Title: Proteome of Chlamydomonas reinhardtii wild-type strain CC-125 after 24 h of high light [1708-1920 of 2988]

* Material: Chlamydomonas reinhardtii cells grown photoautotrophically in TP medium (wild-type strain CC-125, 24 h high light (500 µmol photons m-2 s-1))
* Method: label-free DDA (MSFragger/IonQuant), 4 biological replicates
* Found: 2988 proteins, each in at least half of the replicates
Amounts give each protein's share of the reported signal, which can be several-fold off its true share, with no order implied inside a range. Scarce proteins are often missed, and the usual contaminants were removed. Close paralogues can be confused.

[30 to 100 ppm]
* ACS1 – Acetyl-CoA synthetase/ligase___(1 of 3) K01895 - acetyl-CoA synthetase (ACSS, acs)
* AGT2 – Alanine-glyoxylate transaminase___(1 of 1) K00827 - alanine-glyoxylate transaminase / (R)-3-amino-2-methylpropionate-pyruvate transaminase (AGXT2)
* ALD6
* AMA3 – Alpha-amylase___(1 of 3) K01176 - alpha-amylase (E3.2.1.1, amyA, malS)
* AMT3 – Ammonium transporter___(1 of 1) PF05021 - NPL4 family (NPL4)
* ANK1 – //unknown protein//
* AOT3 – Amino acid transporter___(1 of 1) K15015 - solute carrier family 32 (vesicular inhibitory amino acid transporter) (SLC32A, VGAT)
* AP2M2 – Mu2-Adaptin___(1 of 1) K11826 - AP-2 complex subunit mu-1 (AP2M1)
* ATG8 – Autophagy-related protein___(1 of 1) K08341 - GABA(A) receptor-associated protein (GABARAP, ATG8, LC3)
* AXT2 – Arabinose chain extension enzyme for HRGP 2___(1 of 3) PTHR10994//PTHR10994:SF69 - RETICULON // PROLINE-RICH PROTEIN 18
* CAL1 – Calpain family cysteine protease___(1 of 3) KOG0037 - Ca2+-binding protein, EF-Hand protein superfamily
* CCS1 – Cytochrome c biogenesis protein CCS1, chloroplastic
* CFAP53 – Cilia- and flagella-associated protein 53
* CGE2 – GrpE nucleotide release factor___(1 of 3) K03687 - molecular chaperone GrpE (GRPE)
* CGL37 – conserved protein related to shikimate kinase
* CGL73 – expressed protein Conserved in the Green Lineage___(1 of 2) PF11833 - Protein of unknown function (DUF3353) (DUF3353)
* CGLD13 – conserved protein related to nucleoside diphosphate sugar epimerase___(1 of 3) PTHR15020//PTHR15020:SF11 - FLAVIN REDUCTASE-RELATED // UPF0659 PROTEIN YMR090W
* CGLD6 – conserved protein
* CGLD9 – Conserved in the Green Lineage and Diatoms___(1 of 1) PF11255 - Protein of unknown function (DUF3054) (DUF3054)
* CHLRE_01g008550v5 – (1 of 2) PTHR24058:SF23 - SERINE/THREONINE KINASE-RELATED
* CHLRE_01g011100v5 – Terpenoid cylase___(1 of 1) 5.4.99.8 - Cycloartenol synthase / 2,3-epoxysqualene--cycloartenol cyclase
* CHLRE_01g013600v5 – unknown protein//
* CHLRE_01g023787v5 – (1 of 3) PTHR19211:SF15 - ATP-BINDING CASSETTE SUB-FAMILY F MEMBER 2
* CHLRE_01g036400v5 – Short-chain dehydrogenase/reductase___(1 of 1) 1.1.1.298 - 3-hydroxypropionate dehydrogenase (NADP(+)) / 3-hydroxypropanoate dehydrogenase (NADP(+))
* CHLRE_01g046652v5 – (1 of 3) K01866 - tyrosyl-tRNA synthetase (YARS, tyrS)
* CHLRE_01g051000v5 – Methyltransferase domain-containing protein
* CHLRE_01g058886v5 – Uncharacterized protein
* CHLRE_01g063997v5 – (1 of 1) PTHR12854 - ATAXIN 2-RELATED
* CHLRE_01g069472v5 – (1 of 1) PTHR10890//PTHR10890:SF10 - CYSTEINYL-TRNA SYNTHETASE // CYSTEINE-TRNA LIGASE
* CHLRE_02g081100v5 – (1 of 2) PF02893 - GRAM domain (GRAM)
* CHLRE_02g087150v5 – unknown protein//
* CHLRE_02g095105v5 – Uncharacterized protein
* CHLRE_02g095133v5 – (1 of 1) PTHR14194//PTHR14194:SF44 - NITROGEN METABOLIC REGULATION PROTEIN NMR-RELATED // SUBFAMILY NOT NAMED
* CHLRE_02g103100v5 – Short-chain dehydrogenase/reductase___(1 of 1) K11165 - dehydrogenase/reductase SDR family member 7 (DHRS7)
* CHLRE_02g112750v5 – (1 of 19) PTHR31251:SF1 - SQUAMOSA PROMOTER-BINDING-LIKE PROTEIN 10-RELATED
* CHLRE_02g113100v5 – (1 of 1) PTHR14154//PTHR14154:SF3 - UPF0041 BRAIN PROTEIN 44-RELATED // MITOCHONDRIAL PYRUVATE CARRIER 1
* CHLRE_03g162550v5 – Nucleoside phosphorylase domain-containing protein
* CHLRE_03g173900v5 – RING-type E3 ubiquitin transferase
* CHLRE_03g179901v5 – unknown protein//
* CHLRE_03g183100v5 – Uncharacterized protein
* CHLRE_03g184700v5 – Peptidase C14 caspase domain-containing protein
* CHLRE_03g186000v5 – (1 of 1) PF08670 - MEKHLA domain (MEKHLA)
* CHLRE_03g192850v5 – (1 of 1) 2.3.1.193 - tRNA(Met) cytidine acetyltransferase
* CHLRE_03g197650v5 – (1 of 16) PF04755 - PAP_fibrillin (PAP_fibrillin)
* CHLRE_03g199150v5 – NAD dependent epimerase/dehydratase___(1 of 1) PTHR12126//PTHR12126:SF1 - NADH-UBIQUINONE OXIDOREDUCTASE 39 KDA SUBUNIT-RELATED // SUBFAMILY NOT NAMED
* CHLRE_03g207825v5 – (1 of 1) K03241 - translation initiation factor eIF-2B subunit gamma (EIF2B3)
* CHLRE_03g213313v5 – (1 of 2) K00059 - 3-oxoacyl- (fabG)
* CHLRE_04g217929v5 – (1 of 1) 1.8.2.1//1.8.3.1 - Sulfite dehydrogenase // Sulfite oxidase
* CHLRE_04g221550v5 – FAD-dependent oxidoreductase___(1 of 3) 5.5.1.19 - Lycopene beta-cyclase
* CHLRE_04g225350v5 – (1 of 1) PTHR14445 - GRB10 INTERACTING GYF PROTEIN
* CHLRE_05g230850v5 – unknown protein//
* CHLRE_05g242858v5 – unknown protein//
* CHLRE_05g244800v5 – Protein with predicted nucleoside-diphosphate-sugar epimerase activity___(1 of 1) PTHR13194:SF19 - NAD(P)-BINDING ROSSMANN-FOLD SUPERFAMILY PROTEIN
* CHLRE_05g244950v5 – (1 of 1) K13250 - translocon-associated protein subunit beta (SSR2)
* CHLRE_06g255400v5 – (1 of 1) K12857 - Prp8 binding protein (SNRNP40, PRP8BP)
* CHLRE_06g271700v5 – Metallopeptidase M20 family protein___(1 of 2) 3.4.17.4 - Gly-Xaa carboxypeptidase / Glycine carboxypeptidase
* CHLRE_06g278165v5 – (1 of 37) 3.4.24.38 - Gametolysin / Lysin
* CHLRE_06g278183v5 – (1 of 1) PTHR23054:SF14 - PROTEIN Y45F10A.7, ISOFORM A
* CHLRE_06g292700v5 – (1 of 6) K14498 - serine/threonine-protein kinase SRK2 (SNRK2)
* CHLRE_06g296400v5 – (1 of 1) 1.3.8.4 - Isovaleryl-CoA dehydrogenase
* CHLRE_06g296983v5 – (1 of 1) K10685 - ubiquitin-like 1-activating enzyme E1 B (UBLE1B, SAE2, UBA2)
* CHLRE_06g297750v5 – SF3A3 splicing factor 3a, subunit 3___(1 of 1) K12827 - splicing factor 3A subunit 3 (SF3A3, SAP61, PRP9)
* CHLRE_06g300750v5 – (1 of 1) K12874 - intron-binding protein aquarius (AQR)
* CHLRE_06g308450v5 – (1 of 1) PTHR35299:SF2 - RUBISCO ACCUMULATION FACTOR 1, CHLOROPLASTIC-RELATED
* CHLRE_07g313250v5 – (1 of 13) 3.6.3.25 - Sulfate-transporting ATPase
* CHLRE_07g329650v5 – (1 of 1) PTHR23004 - DOUBLECORTIN DOMAIN CONTAINING 2
* CHLRE_07g333150v5 – unknown protein//
* CHLRE_07g336200v5 – (1 of 1) K11838 - ubiquitin carboxyl-terminal hydrolase 7 (USP7, UBP15)
* CHLRE_07g343850v5 – Armadillo repeat-containing protein 6
* CHLRE_07g356850v5 – (1 of 7) PF00582 - Universal stress protein family (Usp)
* CHLRE_08g381800v5 – (1 of 2) 5.3.3.2 - Isopentenyl-diphosphate Delta-isomerase / Methylbutenylpyrophosphate isomerase
* CHLRE_09g387949v5 – unknown protein//
* CHLRE_09g390986v5 – (1 of 1) PTHR22594//PTHR22594:SF5 - ASPARTYL/LYSYL-TRNA SYNTHETASE // ASPARTATE--TRNA LIGASE, MITOCHONDRIAL
* CHLRE_09g391949v5 – (1 of 1) PTHR23139//PTHR23139:SF61 - RNA-BINDING PROTEIN // SUBFAMILY NOT NAMED
* CHLRE_09g394510v5 – (1 of 19) PF00686 - Starch binding domain (CBM_20)
* CHLRE_09g395800v5 – (1 of 1) PTHR12857:SF0 - UPF0587 PROTEIN C1ORF123
* CHLRE_09g398400v5 – Transient receptor potential ion channel protein___(1 of 1) PTHR13800 - TRANSIENT RECEPTOR POTENTIAL CATION CHANNEL, SUBFAMILY M, MEMBER 6
* CHLRE_09g401145v5 – (1 of 2) 3.1.4.12 - Sphingomyelin phosphodiesterase / Neutral sphingomyelinase
* CHLRE_09g408851v5 – Uncharacterized protein
* CHLRE_09g410050v5 – Sodium/potassium exporting P-type ATPase 1
* CHLRE_10g421850v5 – AD domain-containing protein
* CHLRE_10g428050v5 – unknown protein//
* CHLRE_10g437450v5 – unknown protein//
* CHLRE_10g437950v5 – (1 of 1) 3.2.1.114 - Mannosyl-oligosaccharide 1,3-1,6-alpha-mannosidase / Mannosidase II
* CHLRE_11g467597v5 – (1 of 3) 3.6.3.29 - Molybdate-transporting ATPase
* CHLRE_11g468350v5 – (1 of 1) K00486 - kynurenine 3-monooxygenase (KMO)
* CHLRE_11g468377v5 – (1 of 1) K12602 - WD repeat-containing protein 61 (WDR61, REC14, SKI8)
* CHLRE_12g484150v5 – (1 of 1) K15501 - serine/threonine-protein phosphatase 6 regulatory subunit 3 (PPP6R3, SAPS3)
* CHLRE_12g487400v5 – Defective in cullin neddylation protein
* CHLRE_12g497850v5 – unknown protein//
* CHLRE_12g500550v5 – (1 of 2) PTHR10579 - CALCIUM-ACTIVATED CHLORIDE CHANNEL REGULATOR
* CHLRE_12g507150v5 – unknown protein//
* CHLRE_12g508050v5 – ARID domain-containing protein
* CHLRE_12g508250v5 – USP domain-containing protein
* CHLRE_12g513600v5 – (1 of 1) K12795 - suppressor of G2 allele of SKP1 (SUGT1, SGT1)
* CHLRE_12g519900v5 – (1 of 1) 6.3.2.13 - UDP-N-acetylmuramoyl-L-alanyl-D-glutamate--2,6-diaminopimelate ligase / UDP-N-acetylmuramyl-tripeptide synthetase
* CHLRE_12g538500v5 – (1 of 1) K14546 - U3 small nucleolar RNA-associated protein 5 (UTP5, WDR43)
* CHLRE_12g540076v5 – (1 of 1) PTHR13980:SF15 - FACT COMPLEX SUBUNIT SPT16
* CHLRE_12g551050v5 – (1 of 2) PTHR31802//PTHR31802:SF3 - FAMILY NOT NAMED // 32 KDA HEAT SHOCK PROTEIN
* CHLRE_12g559450v5 – (1 of 18) PTHR10774 - EXTENDED SYNAPTOTAGMIN-RELATED
* CHLRE_13g571450v5 – (1 of 2) K17278 - membrane-associated progesterone receptor component (PGRMC1_2)
* CHLRE_13g579582v5 – (1 of 3) PTHR12526//PTHR12526:SF341 - GLYCOSYLTRANSFERASE // SUBFAMILY NOT NAMED
* CHLRE_13g579850v5 – (1 of 1) PTHR10984:SF25 - ENDOPLASMIC RETICULUM-GOLGI INTERMEDIATE COMPARTMENT PROTEIN 3
* CHLRE_13g579950v5 – (1 of 1) PTHR12760 - TETRATRICOPEPTIDE REPEAT PROTEIN
* CHLRE_13g582800v5 – (1 of 1) 6.3.2.11 - Carnosine synthase / Carnosine synthetase
* CHLRE_13g586050v5 – (1 of 1) PTHR24104:SF13 - HALOACID DEHALOGENASE-LIKE HYDROLASE FAMILY PROTEIN
* CHLRE_13g586350v5 – Photolyase/cryptochrome alpha/beta domain-containing protein
* CHLRE_13g590650v5 – (1 of 1) PF07223 - Protein of unknown function (DUF1421) (DUF1421)
* CHLRE_13g607000v5 – Xaa-His dipeptidase___(1 of 1) PTHR11014//PTHR11014:SF54 - PEPTIDASE M20 FAMILY MEMBER // CYTOSOL NON-SPECIFIC DIPEPTIDASE
* CHLRE_14g613950v5 – ABC transporter___(1 of 2) 3.6.3.32 - Quaternary-amine-transporting ATPase
* CHLRE_14g627950v5 – 3-oxo-5-alpha-steroid 4-dehydrogenase family protein___(1 of 1) 1.3.1.22 - 3-oxo-5-alpha-steroid 4-dehydrogenase (NADP(+)) / Cholestenone 5-alpha-reductase
* CHLRE_16g655050v5 – unknown protein//
* CHLRE_16g657550v5 – (1 of 1) KOG2395 - Protein involved in vacuole import and degradation
* CHLRE_16g673281v5 – (1 of 1) K00477 - phytanoyl-CoA hydroxylase (PHYH)
* CHLRE_16g673550v5 – Methylthioribose-1-phosphate isomerase
* CHLRE_16g675450v5 – Short-chain dehydrogenase/reductase___(1 of 1) PTHR24322//PTHR24322:SF383 - FAMILY NOT NAMED // L-XYLULOSE REDUCTASE-RELATED
* CHLRE_17g709950v5 – (1 of 1) K08272 - calcium binding protein 39 (CAB39, MO25)
* CHLRE_17g710100v5 – (1 of 1) K14863 - ribosome biogenesis protein YTM1 (YTM1, WDR12)
* CHLRE_17g717800v5 – (1 of 1) K14309 - nuclear pore complex protein Nup93 (NUP93, NIC96)
* CHLRE_17g722650v5 – unknown protein//
* CHLRE_17g728100v5 – (1 of 2) K14664 - IAA-amino acid hydrolase
* CHLRE_17g745697v5 – (1 of 3) PTHR12136 - STEROIDOGENIC ACUTE REGULATORY PROTEIN STAR
* CHLRE_18g748297v5 – unknown protein//
* CHM1 – Chorismate mutase___(1 of 1) 5.4.99.5 - Chorismate mutase / Hydroxyphenylpyruvate synthase
* CMK1 – 4-diphosphocytidyl-2-C-methyl-D-erythritol kinase, chloroplast precursor___(1 of 1) 2.7.1.148 - 4-(cytidine 5'-diphospho)-2-C-methyl-D-erythritol kinase / CMK
* CNX1E – Molybdenum cofactor biosynthesis protein___(1 of 1) 2.10.1.1//2.7.7.75 - Molybdopterin molybdotransferase // Molybdopterin adenylyltransferase
* COP5 – //unknown protein//
* CPI1 – Cyclopropyl isomerase-like protein___(1 of 1) 5.5.1.9 - Cycloeucalenol cycloisomerase / Cycloeucalenol--obtusifoliol isomerase
* CPLD28 – Conserved in the Plant Lineage and Diatoms___(1 of 1) PTHR34051:SF2 - PROTEIN LOW PSII ACCUMULATION 3, CHLOROPLASTIC
* CPLD7 – Conserved in the Plant Lineage and Diatoms
* Cre02.g113400.t1.2 – Parkin Co-Regulated Gene Protein___(1 of 1) PTHR21207//PTHR21207:SF2 - PARKIN COREGULATED GENE PROTEIN PARK2 COREGULATED // PARKIN COREGULATED GENE PROTEIN
* CSD2 – Cysteine desulfurase___(1 of 1) PTHR11601//PTHR11601:SF20 - CYSTEINE DESULFURYLASE // SELENOCYSTEINE LYASE
* DAW1 – Outer Arm Dynein-IFT adaptor___(1 of 1) PTHR22847//PTHR22847:SF464 - WD40 REPEAT PROTEIN // DYNEIN ASSEMBLY FACTOR WITH WDR REPEAT DOMAINS 1
* DHC1 – Inner Arm Dynein Heavy Chain 1/f-alpha heavy chain___(1 of 1) PTHR10676:SF135 - DYNEIN HEAVY CHAIN 10, AXONEMAL
* DHC14 – Flagellar outer arm dynein heavy chain beta___(1 of 2) PTHR10676//PTHR10676:SF36 - DYNEIN HEAVY CHAIN FAMILY PROTEIN // SUBFAMILY NOT NAMED
* DLL2 – Dynein 11 kDa light chain, flagellar outer arm
* DRP3 – Dynamin-related GTPase___(1 of 1) K17065 - dynamin 1-like protein (DNM1L)
* ELIP6 – High intensity light-inducible Lhc-like gene___(1 of 18) PTHR14154 - UPF0041 BRAIN PROTEIN 44-RELATED
* FAP15 – Flagellar Associated Protein 15___(1 of 1) K06269 - serine/threonine-protein phosphatase PP1 catalytic subunit (PPP1C)
* FAP160 – Diphosphoinositol Pentakisphosphate Kinase___(1 of 2) 2.7.4.24 - Diphosphoinositol-pentakisphosphate kinase / PP-IP(5) kinase
* FAP252 – Flagellar Associated Protein 252___(1 of 1) PTHR10891:SF596 - SPERMATOGENESIS-ASSOCIATED PROTEIN 21
* FAP266 – Flagellar Associated Protein 266___(1 of 1) PTHR23084//PTHR23084:SF143 - PHOSPHATIDYLINOSITOL-4-PHOSPHATE 5-KINASE RELATED // SUBFAMILY NOT NAMED
* FAP277 – Flagellar Associated Protein 277___(1 of 1) K13963 - serpin B (SERPINB)
* FAP29 – von Willebrand Factor Type A Domain Flagellar Associated Protein 29___(1 of 3) PTHR10338:SF110 - VON WILLEBRAND FACTOR A DOMAIN-CONTAINING PROTEIN 5A
* FAP31 – TPR-Repeat Flagellar Associated Protein 31___(1 of 11) PTHR19959 - KINESIN LIGHT CHAIN
* FAP37 – Flagellar Associated Protein 37___(1 of 1) K04794 - peptidyl-tRNA hydrolase, PTH2 family
* FAP9 – Intraflagellar transport protein 22
* FHL3 – FtsH-like ATPase___(1 of 6) K03798 - cell division protease FtsH
* GAP1 – Glyceraldehyde 3-phosphate dehydrogenase___(1 of 2) 1.2.1.12 - Glyceraldehyde-3-phosphate dehydrogenase (phosphorylating) / Triosephosphate dehydrogenase
* GEA1 – Putative lysophospholipase, glycerol-ester acylhydrolase___(1 of 4) 3.1.1.23 - Acylglycerol lipase / Monoacylglycerol lipase
* GLD1 – Glucose-6-phosphate-1-dehydrogenase___(1 of 2) 1.1.1.49 - Glucose-6-phosphate dehydrogenase (NADP(+)) / GPD
* GLK1 – Glucokinase___(1 of 1) 2.7.1.2 - Glucokinase / Glucose kinase
* GRX4 – Glutaredoxin, CGFS type___(1 of 1) PTHR10293//PTHR10293:SF40 - GLUTAREDOXIN-RELATED PROTEIN // GLUTAREDOXIN-3
* HEL61 – DEAD/DEAH box helicase___(1 of 3) PTHR24031:SF232 - ATP-DEPENDENT RNA HELICASE TDRD12-RELATED
* HRP5 – Hydroxyproline-rich glycoprotein
* IFT122 – Intraflagellar Transport Protein___(1 of 1) PTHR12764//PTHR12764:SF4 - WD REPEAT DOMAIN-RELATED // INTRAFLAGELLAR TRANSPORT PROTEIN 122 HOMOLOG
* IFT140 – Intraflagellar Transport Protein 140___(1 of 1) PTHR15722//PTHR15722:SF7 - IFT140/172-RELATED // INTRAFLAGELLAR TRANSPORT PROTEIN 140 HOMOLOG
* IFT38 – Intraflagellar Transport Protein 38___(1 of 1) PTHR21547//PTHR21547:SF0 - CLUSTERIN ASSOCIATED PROTEIN 1 // CLUSTERIN-ASSOCIATED PROTEIN 1
* IFT80 – Intraflagellar transport protein 80___(1 of 1) PTHR24098:SF0 - OSEG5
* IFT81 – Intraflagellar transport protein 81
* ISA2 – Isoamylase-type starch debranching enzyme___(1 of 1) PTHR10357//PTHR10357:SF115 - ALPHA-AMYLASE // ISOAMYLASE 2, CHLOROPLASTIC
* LCI15 – PRLI-interacting factor L___(1 of 2) PTHR13748//PTHR13748:SF45 - COBW-RELATED // SUBFAMILY NOT NAMED
* LKHA4 – Leukotriene A-4 hydrolase___(1 of 1) 3.3.2.6 - Leukotriene-A(4) hydrolase / LTA-4 hydrolase
* MCP10 – Mitochondrial substrate carrier protein___(1 of 1) PTHR24089//PTHR24089:SF325 - FAMILY NOT NAMED // MITOCHONDRIAL ADENINE NUCLEOTIDE TRANSPORTER ADNT1
* MEN2 – Naphthoate synthase___(1 of 1) 4.1.3.36 - 1,4-dihydroxy-2-naphthoyl-CoA synthase / o-succinylbenzoyl-CoA 1,4-dihydroxy-2-naphthoate-lyase (cyclizing)
* METC – Cystathionine beta-lyase___(1 of 1) 4.4.1.8 - Cystathionine beta-lyase / Cystine lyase
* MME5 – NADP malic enzyme___(1 of 1) KOG1257 - NADP+-dependent malic enzyme
* MRP2 – ABC transporter, multidrug resistance associated protein___(1 of 13) 3.6.3.44 - Xenobiotic-transporting ATPase / Steroid-transporting ATPase
* MSRA3 – Peptide methionine-S-sulfoxide reductase___(1 of 1) PTHR10173//PTHR10173:SF30 - METHIONINE SULFOXIDE REDUCTASE // SUBFAMILY NOT NAMED
* NMT1 – N-myristoyl transferase___(1 of 1) 2.3.1.97 - Glycylpeptide N-tetradecanoyltransferase / Peptide N-tetradecanoyltransferase
* NUO17 – NADH:ubiquinone oxidoreductase 17 kDa subunit
* OTU1 – OTU-like cysteine protease___(1 of 1) PTHR12419//PTHR12419:SF10 - OTU DOMAIN CONTAINING PROTEIN // PROTEIN OTUB-3, ISOFORM B
* PFD4 – Prefoldin beta-like protein___(1 of 1) K09550 - prefoldin subunit 4 (PFDN4)
* PFD5 – Prefoldin alpha subunit___(1 of 1) K04797 - prefoldin alpha subunit (pfdA, PFDN5)
* PFP3 – Prefoldin molecular chaperone, subunit 1-related protein___(1 of 1) K09548 - prefoldin subunit 1 (PFDN1)
* PHC58 – Pherophorin-chlamydomonas homolog 58___(1 of 70) PF12499 - Pherophorin (DUF3707)
* PIK1 – Phosphatidylinositol 4-kinase___(1 of 1) PTHR10048//PTHR10048:SF15 - PHOSPHATIDYLINOSITOL KINASE // PHOSPHATIDYLINOSITOL 4-KINASE ALPHA-LIKE PROTEIN P2-RELATED
* PLAP2 – Plastid lipid associated protein___(1 of 16) PF04755 - PAP_fibrillin (PAP_fibrillin)
* PMK
* PRF1 – Peptide chain release factor___(1 of 1) KOG2726 - Mitochondrial polypeptide chain release factor
* PRPS10 – Chloroplast Ribosomal Protein S1___(1 of 1) K02946 - small subunit ribosomal protein S10 (RP-S10, MRPS10, rpsJ)
* PRPS21 – Chloroplast ribosomal protein S21
* PSL3 – Signal peptide peptidase-like protein___(1 of 1) PTHR12174//PTHR12174:SF42 - SIGNAL PEPTIDE PEPTIDASE // SUBFAMILY NOT NAMED
* PTC1 – Low-affinity phosphate transporter___(1 of 1) K14430 - phosphate transporter (PHO87_91)
* PYK4 – Pyruvate kinase___(1 of 2) PTHR11817//PTHR11817:SF3 - PYRUVATE KINASE // PYRUVATE KINASE
* rpoC1A – DNA-directed RNA polymerase subunit beta' N-terminal section
* RRA2 – Arabinosyl transferase on mono-arabinosylated hydroxyproline___(1 of 3) PTHR10994:SF3 - ARABINOSYLTRANSFERASE
* RSP1 – Flagellar radial spoke protein 1
* SEC23A – COP-II coat subunit___(1 of 1) K14006 - protein transport protein SEC23 (SEC23)
* SFA1 – SF-assemblin
* SMP6B – U6 snRNA-associated Sm-like small nuclear riboprotein LSm4___(1 of 1) K12623 - U6 snRNA-associated Sm-like protein LSm4 (LSM4)
* SOUL2 – SOUL heme-binding protein___(1 of 9) PTHR11220 - HEME-BINDING PROTEIN-RELATED
* SOUL3 – SOUL heme-binding protein___(1 of 2) PTHR11220//PTHR11220:SF35 - HEME-BINDING PROTEIN-RELATED // SOUL HEME-BINDING PROTEIN
* SRP54L – Similar to Chloroplast SRP54___(1 of 1) PTHR11564:SF7 - SIGNAL RECOGNITION PARTICLE 54 KDA PROTEIN, CHLOROPLASTIC
* SRP68 – Subunit of the Signal Recognition Particle___(1 of 1) K03107 - signal recognition particle subunit SRP68 (SRP68)
* SRS2 – Serine/arginine-rich pre-mRNA splicing factor___(1 of 2) K12900 - FUS-interacting serine-arginine-rich protein 1 (FUSIP1)
* SSS2 – soluble starch synthase II___(1 of 5) K00703 - starch synthase (E2.4.1.21, glgA)
* SYK1 – putative tRNA synthetase class II (D, K and N) family protein___(1 of 1) PTHR22594:SF4 - LYSINE--TRNA LIGASE-RELATED
* TGL1 – Triacylglycerol lipase___(1 of 1) PTHR21493//PTHR21493:SF119 - CGI-141-RELATED/LIPASE CONTAINING PROTEIN // TRIGLYCERIDE LIPASE-RELATED
* TOB38 – subunit of 38 kDa of the the TOB complex___(1 of 1) K17776 - metaxin (MTX)
* TOP1 – DNA topoisomerase I___(1 of 1) K03163 - DNA topoisomerase I
* TPP1 – Chloroplast thylakoid processing peptidase___(1 of 1) K03100 - signal peptidase I (lepB)
* TSC1 – Cysteinyl-tRNA synthetase___(1 of 1) PTHR10890//PTHR10890:SF3 - CYSTEINYL-TRNA SYNTHETASE // CYSTEINE--TRNA LIGASE, CYTOPLASMIC
* TSV1 – Valyl-tRNA synthetase___(1 of 1) PTHR11946:SF76 - ATP BINDING/VALINE-TRNA LIGASE/AMINOACYL-TRNA LIGASE
* UBC12 – E2 Ubiquitin conjugating enzyme___(1 of 1) K10576 - ubiquitin-conjugating enzyme E2 H (UBE2H, UBC8)
* UROD3 – Uroporphyrinogen decarboxylase___(1 of 1) PTHR21091//PTHR21091:SF100 - METHYLTETRAHYDROFOLATE:HOMOCYSTEINE METHYLTRANSFERASE RELATED // SUBFAMILY NOT NAMED
* VLE1 – Sporangin___(1 of 13) 3.4.21.62 - Subtilisin
* VPS2A – Subunit of the ESCRT-III complex___(1 of 1) K12191 - charged multivesicular body protein 2A (CHMP2A)
* VPS35 – Subunit of Retromer complex___(1 of 1) K18468 - vacuolar protein sorting-associated protein 35 (VPS35)
* VPS4 – AAA-ATPase of VPS4/SKD1 family___(1 of 1) K12196 - vacuolar protein-sorting-associated protein 4 (VPS4)
* VPS46 – Subunit of the ESCRT-III complex___(1 of 1) K12197 - charged multivesicular body protein 1 (CHMP1, VPS46, DID2)
* VPS5B – Subunit of Retromer complex___(1 of 2) K17917 - sorting nexin-1/2 (SNX1_2)
* VSP4 – Hydroxyproline-rich cell wall glycoprotein___(1 of 7) PTHR11339//PTHR11339:SF290 - EXTRACELLULAR MATRIX GLYCOPROTEIN RELATED // PROTEIN T26A8.1